# Plasmodium falciparum PF3D7_0702300 (Sporozoite threonine and asparagine-rich protein)

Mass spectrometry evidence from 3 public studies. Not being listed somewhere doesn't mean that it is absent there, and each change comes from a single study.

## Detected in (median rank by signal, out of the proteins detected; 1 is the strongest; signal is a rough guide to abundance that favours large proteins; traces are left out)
- asexual blood stage (Plasmodium falciparum with Homo sapiens): rank 1900 of 5900 (1 study)
- gametocytes: rank 1900 of 4300 (1 study)
- cultured cells: rank 1900 of 3800 (2 studies, 1200 to 2600)